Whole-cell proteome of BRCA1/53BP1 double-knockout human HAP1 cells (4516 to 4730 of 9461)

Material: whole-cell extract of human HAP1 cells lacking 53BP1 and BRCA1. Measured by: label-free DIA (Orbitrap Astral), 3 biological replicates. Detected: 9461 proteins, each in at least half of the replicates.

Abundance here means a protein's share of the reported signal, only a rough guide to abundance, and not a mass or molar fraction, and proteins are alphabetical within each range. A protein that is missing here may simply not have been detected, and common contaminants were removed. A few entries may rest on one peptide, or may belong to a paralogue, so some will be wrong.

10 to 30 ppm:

| gene name | accession | protein name |
| --- | --- | --- |
| ADAM10 | O14672 | Disintegrin and metalloproteinase domain-containing protein 10 |
| ADO | Q96SZ5 | 2-aminoethanethiol dioxygenase |
| AGO2/AGO1/AGO3 | Q9UKV8 | Protein argonaute-2 |
| AHCYL2 | Q96HN2 | Adenosylhomocysteinase 3 |
| AIF1L | Q9BQI0 | Allograft inflammatory factor 1-like |
| AMMECR1/AMMECR1L | Q9Y4X0 | Nuclear protein AMMECR1 |
| ANAPC5 | Q9UJX4 | Anaphase-promoting complex subunit 5 |
| ANKHD1 | Q8IWZ3 | Ankyrin repeat and KH domain-containing protein 1 |
| AP1G2 | O75843 | AP-1 complex subunit gamma-like 2 |
| APBB1 | O00213 | Amyloid beta precursor protein binding family B member 1 |
| APP | P05067 | Amyloid-beta precursor protein |
| ARHGEF16 | Q5VV41 | Rho guanine nucleotide exchange factor 16 |
| ARL6IP6 | Q8N6S5 | ADP-ribosylation factor-like protein 6-interacting protein 6 |
| ASCC2 | Q9H1I8 | Activating signal cointegrator 1 complex subunit 2 |
| ATOX1 | O00244 | Copper transport protein ATOX1 |
| ATP10D | Q9P241 | Phospholipid-transporting ATPase VD |
| ATXN3 | P54252 | Ataxin-3 |
| AUH | Q13825 | Methylglutaconyl-CoA hydratase, mitochondrial |
| BAG3 | O95817 | BAG family molecular chaperone regulator 3 |
| BAIAP2 | Q9UQB8 | BAR/IMD domain-containing adapter protein 2 |
| BAZ2A | Q9UIF9 | Bromodomain adjacent to zinc finger domain protein 2A |
| BCL7C | Q8WUZ0 | B-cell CLL/lymphoma 7 protein family member C |
| BET1 | O15155 | BET1 homolog |
| BRD7 | Q9NPI1 | Bromodomain-containing protein 7 |
| BRIP1 | Q9BX63 | Fanconi anemia group J protein |
| CADM1 | Q9BY67 | Cell adhesion molecule 1 |
| CASP2 | P42575 | Caspase-2 |
| CCDC88A | Q3V6T2 | Girdin |
| CCNDBP1 | O95273 | Cyclin-D1-binding protein 1 |
| CD81 | P60033 | CD81 antigen |
| CDC25C | P30307 | M-phase inducer phosphatase 3 |
| CDC7 | O00311 | Cell division cycle 7-related protein kinase |
| CEP44 | Q9C0F1 | Centrosomal protein of 44 kDa |
| CEP55 | Q53EZ4 | Centrosomal protein of 55 kDa |
| CHPT1 | Q8WUD6 | Cholinephosphotransferase 1 |
| CMIP | Q8IY22 | C-Maf-inducing protein |
| CNOT2 | Q9NZN8 | CCR4-NOT transcription complex subunit 2 |
| CNOT6/CNOT6L | Q9ULM6 | CCR4-NOT transcription complex subunit 6 |
| COG1 | Q8WTW3 | Conserved oligomeric Golgi complex subunit 1 |
| COG7 | P83436 | Conserved oligomeric Golgi complex subunit 7 |
| CYP20A1 | Q6UW02 | Cytochrome P450 20A1 |
| DAPK3 | O43293 | Death-associated protein kinase 3 |
| DCAF16 | Q9NXF7 | DDB1- and CUL4-associated factor 16 |
| DCTN5 | Q9BTE1 | Dynactin subunit 5 |
| DENND10/DENND10P1 | Q8TCE6 | DENN domain-containing protein 10 |
| DENND6A | Q8IWF6 | Protein DENND6A |
| DGUOK | Q16854 | Deoxyguanosine kinase, mitochondrial |
| DMD | P11532 | Dystrophin |
| DPP7 | Q9UHL4 | Dipeptidyl peptidase 2 |
| EFNA5 | P52803 | Ephrin-A5 |
| EGLN1 | Q9GZT9 | Egl nine homolog 1 |
| EPHB4/EPHA2/EPHB2/… | P54760 | Ephrin type-B receptor 4 |
| EXOC6 | Q8TAG9 | Exocyst complex component 6 |
| FBRS | Q9HAH7 | Probable fibrosin-1 |
| FBXL18 | Q96ME1 | F-box/LRR-repeat protein 18 |
| FGD4 | Q96M96 | FYVE, RhoGEF and PH domain-containing protein 4 |
| FGFR1OP2 | Q9NVK5 | FGFR1 oncogene partner 2 |
| FIBP | O43427 | Acidic fibroblast growth factor intracellular-binding protein |
| FIG4 | Q92562 | Polyphosphoinositide phosphatase |
| FLVCR1 | Q9Y5Y0 | Choline/ethanolamine transporter FLVCR1 |
| FNBP1L | Q5T0N5 | Formin-binding protein 1-like |
| FPGT | O14772 | Fucose-1-phosphate guanylyltransferase |
| FUNDC2 | Q9BWH2 | FUN14 domain-containing protein 2 |
| FXN | Q16595 | Frataxin, mitochondrial |
| FYTTD1 | Q96QD9 | UAP56-interacting factor |
| GATB | O75879 | Glutamyl-tRNA(Gln) amidotransferase subunit B, mitochondrial |
| GLYATL2 | Q8WU03 | Glycine N-acyltransferase-like protein 2 |
| GNPDA2 | Q8TDQ7 | Glucosamine-6-phosphate deaminase 2 |
| GPAT3 | Q53EU6 | Glycerol-3-phosphate acyltransferase 3 |
| GPATCH1 | Q9BRR8 | G patch domain-containing protein 1 |
| GPATCH4 | Q5T3I0 | G patch domain-containing protein 4 |
| GPN3 | Q9UHW5 | GPN-loop GTPase 3 |
| GRIP1 | Q9Y3R0 | Glutamate receptor-interacting protein 1 |
| GUSB | P08236 | Beta-glucuronidase |
| HACL1 | Q9UJ83 | 2-hydroxyacyl-CoA lyase 1 |
| HAUS5 | O94927 | HAUS augmin-like complex subunit 5 |
| HECTD4 | Q9Y4D8 | Probable E3 ubiquitin-protein ligase HECTD4 |
| HSP90AA4P | Q58FG1 | Putative heat shock protein HSP 90-alpha A4 |
| HSPA12A | O43301 | Heat shock 70 kDa protein 12A |
| IGFBP2 | P18065 | Insulin-like growth factor-binding protein 2 |
| IREB2 | P48200 | Iron-responsive element-binding protein 2 |
| ISCU | Q9H1K1 | Iron-sulfur cluster assembly enzyme ISCU |
| ISG20L2 | Q9H9L3 | Interferon-stimulated 20 kDa exonuclease-like 2 |
| JAG1 | P78504 | Protein jagged-1 |
| KMT2A | Q03164 | Histone-lysine N-methyltransferase 2A |
| KTI12 | Q96EK9 | Protein KTI12 homolog |
| LIPA | P38571 | Lysosomal acid lipase/cholesteryl ester hydrolase |
| LMTK2 | Q8IWU2 | Serine/threonine-protein kinase LMTK2 |
| LPP | Q93052 | Lipoma-preferred partner |
| MAP3K7 | O43318 | Mitogen-activated protein kinase kinase kinase 7 |
| MAP4K5 | Q9Y4K4 | Mitogen-activated protein kinase kinase kinase kinase 5 |
| MAP7D1 | Q3KQU3 | MAP7 domain-containing protein 1 |
| MB21D2 | Q8IYB1 | Nucleotidyltransferase MB21D2 |
| MCCC1 | Q96RQ3 | Methylcrotonoyl-CoA carboxylase subunit alpha, mitochondrial |
| MECR | Q9BV79 | Enoyl-[acyl-carrier-protein] reductase, mitochondrial |
| MED16 | Q9Y2X0 | Mediator of RNA polymerase II transcription subunit 16 |
| MED30 | Q96HR3 | Mediator of RNA polymerase II transcription subunit 30 |
| MEIS1/MEIS2/MEIS3 | O00470 | Homeobox protein Meis1 |
| MFHAS1 | Q9Y4C4 | Malignant fibrous histiocytoma-amplified sequence 1 |
| MFN1 | Q8IWA4 | Mitofusin-1 |
| MICU1 | Q9BPX6 | Calcium uptake protein 1, mitochondrial |
| MIDEAS | Q6PJG2 | Mitotic deacetylase-associated SANT domain protein |
| MIEN1 | Q9BRT3 | Migration and invasion enhancer 1 |
| MOB3A | Q96BX8 | MOB kinase activator 3A |
| MPP2 | Q14168 | MAGUK p55 subfamily member 2 |
| MRTFB/MRTFA | Q9ULH7 | Myocardin-related transcription factor B |
| MTERF3 | Q96E29 | Transcription termination factor 3, mitochondrial |
| MXRA7 | P84157 | Matrix-remodeling-associated protein 7 |
| MYL3 | P08590 | Myosin light chain 3 |
| NADSYN1 | Q6IA69 | Glutamine-dependent NAD(+) synthetase |
| NDRG2 | Q9UN36 | Protein NDRG2 |
| NECAP1 | Q8NC96 | Adaptin ear-binding coat-associated protein 1 |
| NKX2-1/NKX2-2/NKX2-4 | P43699 | Homeobox protein Nkx-2.1 |
| NOM1 | Q5C9Z4 | Nucleolar MIF4G domain-containing protein 1 |
| NOPCHAP1 | Q8N5I9 | NOP protein chaperone 1 |
| NR2C2AP | Q86WQ0 | Nuclear receptor 2C2-associated protein |
| NRAS | P01111 | GTPase NRas |
| NSMCE2 | Q96MF7 | E3 SUMO-protein ligase NSE2 |
| NT5DC3 | Q86UY8 | 5'-nucleotidase domain-containing protein 3 |
| NUDT16 | Q96DE0 | U8 snoRNA-decapping enzyme |
| ODR4 | Q5SWX8 | Protein odr-4 homolog |
| OTUD4 | Q01804 | OTU domain-containing protein 4 |
| P4HTM | Q9NXG6 | Transmembrane prolyl 4-hydroxylase |
| PAN2 | Q504Q3 | PAN2-PAN3 deadenylation complex catalytic subunit PAN2 |
| PARD3 | Q8TEW0 | Partitioning defective 3 homolog |
| PARD6B | Q9BYG5 | Partitioning defective 6 homolog beta |
| PARP16 | Q8N5Y8 | Protein mono-ADP-ribosyltransferase PARP16 |
| PARS2 | Q7L3T8 | Probable proline--tRNA ligase, mitochondrial |
| PDPK1 | O15530 | 3-phosphoinositide-dependent protein kinase 1 |
| PEX1 | O43933 | Peroxisomal ATPase PEX1 |
| PFKFB3 | Q16875 | 6-phosphofructo-2-kinase/fructose-2,6-bisphosphatase 3 |
| PGK2 | P07205 | Phosphoglycerate kinase 2 |
| PHC2 | Q8IXK0 | Polyhomeotic-like protein 2 |
| PHF10 | Q8WUB8 | PHD finger protein 10 |
| PIBF1 | Q8WXW3 | Progesterone-induced-blocking factor 1 |
| PICK1 | Q9NRD5 | PRKCA-binding protein |
| PIP4K2A | P48426 | Phosphatidylinositol 5-phosphate 4-kinase type-2 alpha |
| PLCH1 | Q4KWH8 | 1-phosphatidylinositol 4,5-bisphosphate phosphodiesterase eta-1 |
| PLEKHA3 | Q9HB20 | Pleckstrin homology domain-containing family A member 3 |
| PLEKHO2 | Q8TD55 | Pleckstrin homology domain-containing family O member 2 |
| PNPLA8 | Q9NP80 | Calcium-independent phospholipase A2-gamma |
| PPFIBP1/PPFIBP2 | Q86W92 | Liprin-beta-1 |
| PPOX | P50336 | Protoporphyrinogen oxidase |
| PPP3R1 | P63098 | Calcineurin subunit B type 1 |
| PPP4R3B | Q5MIZ7 | Serine/threonine-protein phosphatase 4 regulatory subunit 3B |
| PRR36 | Q9H6K5 | Proline-rich protein 36 |
| PRRC2B | Q5JSZ5 | Protein PRRC2B |
| PTPN12 | Q05209 | Tyrosine-protein phosphatase non-receptor type 12 |
| PTPRD | P23468 | Receptor-type tyrosine-protein phosphatase delta |
| PXMP2 | Q9NR77 | Peroxisomal membrane protein 2 |
| QSER1 | Q2KHR3 | Glutamine and serine-rich protein 1 |
| RAB11A | P62491 | Ras-related protein Rab-11A |
| RABEPK | Q7Z6M1 | Rab9 effector protein with kelch motifs |
| RCC1L | Q96I51 | RCC1-like G exchanging factor-like protein |
| RPAP2 | Q8IXW5 | Putative RNA polymerase II subunit B1 CTD phosphatase RPAP2 |
| RPP14 | O95059 | Ribonuclease P protein subunit p14 |
| RTL8C | A6ZKI3 | Retrotransposon Gag-like protein 8C |
| SAMD1 | Q6SPF0 | Sterile alpha motif domain-containing protein 1 |
| SAPCD2 | Q86UD0 | Suppressor APC domain-containing protein 2 |
| SARM1 | Q6SZW1 | NAD(+) hydrolase SARM1 |
| SCRN3 | Q0VDG4 | Secernin-3 |
| SDSL | Q96GA7 | Serine dehydratase-like |
| SIMC1 | Q8NDZ2 | SUMO-interacting motif-containing protein 1 |
| SIRT1 | Q96EB6 | NAD-dependent protein deacetylase sirtuin-1 |
| SIRT3 | Q9NTG7 | NAD-dependent protein deacetylase sirtuin-3, mitochondrial |
| SIRT5 | Q9NXA8 | NAD-dependent protein deacylase sirtuin-5, mitochondrial |
| SKI | P12755 | Ski oncogene |
| SLC31A1 | O15431 | High affinity copper uptake protein 1 |
| SLC35A1 | P78382 | CMP-sialic acid transporter |
| SLC35A2 | P78381 | UDP-galactose translocator |
| SLC44A1 | Q8WWI5 | Choline transporter-like protein 1 |
| SLC9A6 | Q92581 | Sodium/hydrogen exchanger 6 |
| SMARCD3 | Q6STE5 | SWI/SNF-related matrix-associated actin-dependent regulator of chromatin subfamily D member 3 |
| SMG9 | Q9H0W8 | Nonsense-mediated mRNA decay factor SMG9 |
| SNX9 | Q9Y5X1 | Sorting nexin-9 |
| SP1 | P08047 | Transcription factor Sp1 |
| SPATS2 | Q86XZ4 | Spermatogenesis-associated serine-rich protein 2 |
| STAT5B | P51692 | Signal transducer and activator of transcription 5B |
| STK10 | O94804 | Serine/threonine-protein kinase 10 |
| STK3 | Q13188 | Serine/threonine-protein kinase 3 |
| STX17 | P56962 | Syntaxin-17 |
| STX4 | Q12846 | Syntaxin-4 |
| STXBP3 | O00186 | Syntaxin-binding protein 3 |
| SYF2 | O95926 | Pre-mRNA-splicing factor SYF2 |
| SYNJ1 | O43426 | Synaptojanin-1 |
| TAF7 | Q15545 | Transcription initiation factor TFIID subunit 7 |
| TDP2 | O95551 | Tyrosyl-DNA phosphodiesterase 2 |
| TJAP1 | Q5JTD0 | Tight junction-associated protein 1 |
| TMOD1 | P28289 | Tropomodulin-1 |
| TOR3A | Q9H497 | Torsin-3A |
| TRMT61A | Q96FX7 | tRNA (adenine(58)-N(1))-methyltransferase catalytic subunit TRMT61A |
| TRUB1 | Q8WWH5 | Pseudouridylate synthase TRUB1 |
| TSR3 | Q9UJK0 | 18S rRNA aminocarboxypropyltransferase |
| TTL | Q8NG68 | Tubulin--tyrosine ligase |
| TUBGCP4 | Q9UGJ1 | Gamma-tubulin complex component 4 |
| TYW1/TYW1B | Q9NV66 | S-adenosyl-L-methionine-dependent tRNA 4-demethylwyosine synthase TYW1 |
| UIMC1 | Q96RL1 | BRCA1-A complex subunit RAP80 |
| UNG | P13051 | Uracil-DNA glycosylase |
| URGCP | Q8TCY9 | Up-regulator of cell proliferation |
| USP16 | Q9Y5T5 | Ubiquitin carboxyl-terminal hydrolase 16 |
| USP3 | Q9Y6I4 | Ubiquitin carboxyl-terminal hydrolase 3 |
| UVRAG | Q9P2Y5 | UV radiation resistance-associated gene protein |
| VIPAS39 | Q9H9C1 | Spermatogenesis-defective protein 39 homolog |
| VPS13A | Q96RL7 | Intermembrane lipid transfer protein VPS13A |
| VPS37C | A5D8V6 | Vacuolar protein sorting-associated protein 37C |
| VPS50 | Q96JG6 | Syndetin |
| VPS52 | Q8N1B4 | Vacuolar protein sorting-associated protein 52 homolog |
| WASH3P/WASH2P | C4AMC7 | Putative WAS protein family homolog 3 |
| WFS1 | O76024 | Wolframin |
| XYLB | O75191 | Xylulose kinase |
| YIPF5 | Q969M3 | Protein YIPF5 |
| YJU2 | Q9BW85 | Splicing factor YJU2 |
| ZDHHC8 | Q9ULC8 | Palmitoyltransferase ZDHHC8 |
| ZNF121/ZNF791/ZNF709/… | P58317 | Zinc finger protein 121 |
| ZNF185 | O15231 | Zinc finger protein 185 |